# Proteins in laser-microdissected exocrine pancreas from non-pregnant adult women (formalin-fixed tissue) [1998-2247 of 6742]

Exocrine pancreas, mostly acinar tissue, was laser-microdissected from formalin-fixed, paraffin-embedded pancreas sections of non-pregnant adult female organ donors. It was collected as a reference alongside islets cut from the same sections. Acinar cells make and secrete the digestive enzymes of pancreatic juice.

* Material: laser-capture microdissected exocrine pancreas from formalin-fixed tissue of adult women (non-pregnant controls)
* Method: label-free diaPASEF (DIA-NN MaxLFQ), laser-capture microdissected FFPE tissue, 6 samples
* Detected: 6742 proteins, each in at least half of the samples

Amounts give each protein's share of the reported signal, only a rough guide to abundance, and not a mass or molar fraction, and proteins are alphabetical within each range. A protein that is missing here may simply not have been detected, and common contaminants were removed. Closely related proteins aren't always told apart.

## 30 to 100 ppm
* AADAC, Arylacetamide deacetylase
* AAMDC, Mth938 domain-containing protein
* ABCF3, ATP-binding cassette sub-family F member 3
* ACOT13, Acyl-coenzyme A thioesterase 13
* ACTR1B, Beta-centractin
* ADH1C, Alcohol dehydrogenase 1C
* ADPRS, ADP-ribosylhydrolase ARH3
* AFMID, Kynurenine formamidase
* AGAP3, Arf-GAP with GTPase, ANK repeat and PH domain-containing protein 3
* ALDH4A1, Delta-1-pyrroline-5-carboxylate dehydrogenase, mitochondrial
* ALG1, Chitobiosyldiphosphodolichol beta-mannosyltransferase
* ALG3, Dol-P-Man:Man(5)GlcNAc(2)-PP-Dol alpha-1,3-mannosyltransferase
* ANKFY1, Rabankyrin-5
* ANXA9, Annexin A9
* AP1S2, AP-1 complex subunit sigma-2
* AP3M1, AP-3 complex subunit mu-1
* APCS, Serum amyloid P-component
* APOD, Apolipoprotein D
* ARFGAP2, ADP-ribosylation factor GTPase-activating protein 2
* ARFGEF2, Brefeldin A-inhibited guanine nucleotide-exchange protein 2
* ASRGL1, Isoaspartyl peptidase/L-asparaginase
* ATP2A3, Sarcoplasmic/endoplasmic reticulum calcium ATPase 3
* ATP5MK, ATP synthase F(0) complex subunit k, mitochondrial
* ATP6V1D, V-type proton ATPase subunit D
* ATXN2L, Ataxin-2-like protein
* BBOX1, Gamma-butyrobetaine dioxygenase
* BDH1, D-beta-hydroxybutyrate dehydrogenase, mitochondrial
* BPHL, Serine hydrolase BPHL
* BPNT1, 3'(2'),5'-bisphosphate nucleotidase 1
* C9, Complement component C9
* CD44, CD44 antigen
* CEP85L, Centrosomal protein of 85 kDa-like
* CES1, Liver carboxylesterase 1
* CHCHD6, MICOS complex subunit MIC25
* CHD4, Chromodomain-helicase-DNA-binding protein 4
* CHMP2B, Charged multivesicular body protein 2b
* CHMP3, Charged multivesicular body protein 3
* CLMN, Calmin
* COG6, Conserved oligomeric Golgi complex subunit 6
* COMMD9, COMM domain-containing protein 9
* COPS5, COP9 signalosome complex subunit 5
* COPS8, COP9 signalosome complex subunit 8
* CPT2, Carnitine O-palmitoyltransferase 2, mitochondrial
* CRP, C-reactive protein
* CSDE1, Cold shock domain-containing protein E1
* CSNK2B, Casein kinase II subunit beta
* CSTF1, Cleavage stimulation factor subunit 1
* CSTF2, Cleavage stimulation factor subunit 2
* DDI2, Protein DDI1 homolog 2
* DHTKD1, 2-oxoadipate dehydrogenase complex component E1
* DLG1, Disks large homolog 1
* DNAJC11, DnaJ homolog subfamily C member 11
* DNASE2, Deoxyribonuclease-2-alpha
* DPYSL3, Dihydropyrimidinase-related protein 3
* DUSP23, Dual specificity protein phosphatase 23
* DUSP3, Dual specificity protein phosphatase 3
* EIF1B/EIF1, Eukaryotic translation initiation factor 1b
* EIPR1, EARP and GARP complex-interacting protein 1
* ELOB, Elongin-B
* EMC3, ER membrane protein complex subunit 3
* ENAH, Protein enabled homolog
* EPB41, Protein 4.1
* EPB41L3, Band 4.1-like protein 3
* EPS15L1, Epidermal growth factor receptor substrate 15-like 1
* ERG28, Ergosterol biosynthetic protein 28 homolog
* ERMP1, Endoplasmic reticulum metallopeptidase 1
* EXOC2, Exocyst complex component 2
* EXOSC4, Exosome complex component RRP41
* FBXO2, F-box only protein 2
* FKBP9, Peptidyl-prolyl cis-trans isomerase FKBP9
* FMO5, Flavin-containing monooxygenase 5
* FRY, Protein furry homolog
* FSCN1, Fascin
* FXYD2, Sodium/potassium-transporting ATPase subunit gamma
* GALNT1, Polypeptide N-acetylgalactosaminyltransferase 1
* GALT, Galactose-1-phosphate uridylyltransferase
* GBA1, Lysosomal acid glucosylceramidase
* GHDC, GH3 domain-containing protein
* GNAQ, Guanine nucleotide-binding protein G(q) subunit alpha
* GNPDA1, Glucosamine-6-phosphate deaminase 1
* GNPNAT1, Glucosamine 6-phosphate N-acetyltransferase
* GNS, N-acetylglucosamine-6-sulfatase
* GOLGA2, Golgin subfamily A member 2
* GOLGB1, Golgin subfamily B member 1
* GOSR1, Golgi SNAP receptor complex member 1
* GPR108, Protein GPR108
* GRB10, Growth factor receptor-bound protein 10
* GTPBP4, GTP-binding protein 4
* H1-2, Histone H1.2
* HLA-DRB1, HLA class II histocompatibility antigen, DRB1 beta chain
* HMGCS1, Hydroxymethylglutaryl-CoA synthase, cytoplasmic
* HMGCS2, Hydroxymethylglutaryl-CoA synthase, mitochondrial
* HSD17B2, 17-beta-hydroxysteroid dehydrogenase type 2
* HSPBP1, Hsp70-binding protein 1
* IDH3G, Isocitrate dehydrogenase [NAD] subunit gamma, mitochondrial
* IGHG2, Immunoglobulin heavy constant gamma 2
* IGKV3D-11/IGKV3-11, Immunoglobulin kappa variable 3D-11
* IK, Protein Red
* ILKAP, Integrin-linked kinase-associated serine/threonine phosphatase 2C
* INSR, Insulin receptor
* IRGQ, Immunity-related GTPase family Q protein
* IST1, IST1 homolog
* ITGA1, Integrin alpha-1
* KAT7, Histone acetyltransferase KAT7
* KBTBD11, Kelch repeat and BTB domain-containing protein 11
* KIDINS220, Kinase D-interacting substrate of 220 kDa
* KIF13B, Kinesin-like protein KIF13B
* KIF3B, Kinesin-like protein KIF3B
* L2HGDH, L-2-hydroxyglutarate dehydrogenase, mitochondrial
* LACTB2, Endoribonuclease LACTB2
* LAMA4, Laminin subunit alpha-4
* LCN2, Neutrophil gelatinase-associated lipocalin
* LDAH, Lipid droplet-associated hydrolase
* LETM1, Mitochondrial proton/calcium exchanger protein
* LRP1, Prolow-density lipoprotein receptor-related protein 1
* LUC7L2, Putative RNA-binding protein Luc7-like 2
* MACROD1, ADP-ribose glycohydrolase MACROD1
* MAN2A1, Alpha-mannosidase 2
* MAP7, Ensconsin
* MAPK9, Mitogen-activated protein kinase 9
* MIEN1, Migration and invasion enhancer 1
* MLYCD, Malonyl-CoA decarboxylase, mitochondrial
* MMUT, Methylmalonyl-CoA mutase, mitochondrial
* MRPL41, Large ribosomal subunit protein mL41
* MRPL57, Large ribosomal subunit protein mL63
* MRPS28, Small ribosomal subunit protein bS1m
* MRRF, Ribosome-recycling factor, mitochondrial
* MRTO4, mRNA turnover protein 4 homolog
* MTHFS, 5-formyltetrahydrofolate cyclo-ligase
* MTREX, Exosome RNA helicase MTR4
* MYL1, Myosin light chain 1/3, skeletal muscle isoform
* MYO18A, Unconventional myosin-XVIIIa
* NAA25, N-alpha-acetyltransferase 25, NatB auxiliary subunit
* NCK2, Cytoplasmic protein NCK2
* NDUFA12, NADH dehydrogenase [ubiquinone] 1 alpha subcomplex subunit 12
* NDUFB2, NADH dehydrogenase [ubiquinone] 1 beta subcomplex subunit 2, mitochondrial
* NDUFB3, NADH dehydrogenase [ubiquinone] 1 beta subcomplex subunit 3
* NDUFS4, NADH dehydrogenase [ubiquinone] iron-sulfur protein 4, mitochondrial
* NFKB1, Nuclear factor NF-kappa-B p105 subunit
* NOP2, 28S rRNA (cytosine(4447)-C(5))-methyltransferase
* NPC2, NPC intracellular cholesterol transporter 2
* NPTN, Neuroplastin
* NSUN2, RNA cytosine C(5)-methyltransferase NSUN2
* NUBP1, Cytosolic Fe-S cluster assembly factor NUBP1
* NUDCD1, NudC domain-containing protein 1
* NUDT9, ADP-ribose pyrophosphatase, mitochondrial
* NUP98, Nuclear pore complex protein Nup98-Nup96
* OAT, Ornithine aminotransferase, mitochondrial
* OPLAH, 5-oxoprolinase
* OS9, Protein OS-9
* OSGEP, tRNA N6-adenosine threonylcarbamoyltransferase
* PAK2, Serine/threonine-protein kinase PAK 2
* PANK4, 4'-phosphopantetheine phosphatase
* PCSK1N, ProSAAS
* PHYHD1, Phytanoyl-CoA dioxygenase domain-containing protein 1
* PIN1, Peptidyl-prolyl cis-trans isomerase NIMA-interacting 1
* PIP4K2C, Phosphatidylinositol 5-phosphate 4-kinase type-2 gamma
* PMVK, Phosphomevalonate kinase
* PODXL, Podocalyxin
* POFUT1, GDP-fucose protein O-fucosyltransferase 1
* PPIE, Peptidyl-prolyl cis-trans isomerase E
* PPIG, Peptidyl-prolyl cis-trans isomerase G
* PPL, Periplakin
* PRCP, Lysosomal Pro-X carboxypeptidase
* PRKAG1, 5'-AMP-activated protein kinase subunit gamma-1
* PRKAR2B, cAMP-dependent protein kinase type II-beta regulatory subunit
* PRPF4, U4/U6 small nuclear ribonucleoprotein Prp4
* PTCD3, Small ribosomal subunit protein mS39
* PTEN, Phosphatidylinositol 3,4,5-trisphosphate 3-phosphatase and dual-specificity protein phosphatase PTEN
* PTGES3, Prostaglandin E synthase 3
* PTK2, Focal adhesion kinase 1
* PURB, Transcriptional regulator protein Pur-beta
* PYGL, Glycogen phosphorylase, liver form
* QPCTL, Glutaminyl-peptide cyclotransferase-like protein
* RAD21, Double-strand-break repair protein rad21 homolog
* RARRES2, Retinoic acid receptor responder protein 2
* RBBP4, Histone-binding protein RBBP4
* RBM12, RNA-binding protein 12
* RBM17, Splicing factor 45
* RBM25, RNA-binding protein 25
* RHOG, Rho-related GTP-binding protein RhoG
* RHOT1, Mitochondrial Rho GTPase 1
* RPA1, Replication protein A 70 kDa DNA-binding subunit
* RRAGA, Ras-related GTP-binding protein A
* RTCA, RNA 3'-terminal phosphate cyclase
* RYBP, RING1 and YY1-binding protein
* SAE1, SUMO-activating enzyme subunit 1
* SCAMP1, Secretory carrier-associated membrane protein 1
* SCGN, Secretagogin
* SCP2, Sterol carrier protein 2
* SCRIB, Protein scribble homolog
* SEC23A, Protein transport protein Sec23A
* SEPHS1, Selenide, water dikinase 1
* SERPINA4, Kallistatin
* SF3A2, Splicing factor 3A subunit 2
* SH3GLB1, Endophilin-B1
* SIDT2, SID1 transmembrane family member 2
* SLC35A4, SLC35A4 upstream open reading frame protein
* SLC35B2, Adenosine 3'-phospho 5'-phosphosulfate transporter 1
* SLC35E2B, Solute carrier family 35 member E2B
* SLC38A5, Sodium-coupled neutral amino acid transporter 5
* SLC43A1, Large neutral amino acids transporter small subunit 3
* SLC44A1, Choline transporter-like protein 1
* SLK, STE20-like serine/threonine-protein kinase
* SMARCD2, SWI/SNF-related matrix-associated actin-dependent regulator of chromatin subfamily D member 2
* SMPDL3B, Acid sphingomyelinase-like phosphodiesterase 3b
* SMU1, WD40 repeat-containing protein SMU1
* SNRPA, U1 small nuclear ribonucleoprotein A
* SNW1, SNW domain-containing protein 1
* SRSF11, Serine/arginine-rich splicing factor 11
* STEAP4, Metalloreductase STEAP4
* STIM1, Stromal interaction molecule 1
* STMN1, Stathmin
* STRIP1, Striatin-interacting protein 1
* STXBP3, Syntaxin-binding protein 3
* SUGT1, Protein SGT1 homolog
* SUPT16H, FACT complex subunit SPT16
* TACC1, Transforming acidic coiled-coil-containing protein 1
* TAPBP, Tapasin
* TBC1D4, TBC1 domain family member 4
* TM7SF2, Delta(14)-sterol reductase TM7SF2
* TM9SF1, Transmembrane 9 superfamily member 1
* TMUB1, Transmembrane and ubiquitin-like domain-containing protein 1
* TMX4, Thioredoxin-related transmembrane protein 4
* TNPO3, Transportin-3
* TNS3, Tensin-3
* TOMM20, Mitochondrial import receptor subunit TOM20 homolog
* TOP2B, DNA topoisomerase 2-beta
* TRAPPC1, Trafficking protein particle complex subunit 1
* TSG101, Tumor susceptibility gene 101 protein
* TUT7, Terminal uridylyltransferase 7
* UAP1L1, UDP-N-acetylhexosamine pyrophosphorylase-like protein 1
* UBXN6, UBX domain-containing protein 6
* UFSP2, Ufm1-specific protease 2
* USE1, Vesicle transport protein USE1
* USP10, Ubiquitin carboxyl-terminal hydrolase 10
* USP15, Ubiquitin carboxyl-terminal hydrolase 15
* USP39, Ubiquitin carboxyl-terminal hydrolase 39
* VAC14, Protein VAC14 homolog
* VAV2, Guanine nucleotide exchange factor VAV2
* VIL1, Villin-1
* VPS26B, Vacuolar protein sorting-associated protein 26B
* VTI1B, Vesicle transport through interaction with t-SNAREs homolog 1B
* VWA1, von Willebrand factor A domain-containing protein 1
* WDR75, WD repeat-containing protein 75
* WDR91, WD repeat-containing protein 91
* YES1, Tyrosine-protein kinase Yes
* YTHDC1, YTH domain-containing protein 1
* ZC3H15, Zinc finger CCCH domain-containing protein 15
* ZC3HAV1, Zinc finger CCCH-type antiviral protein 1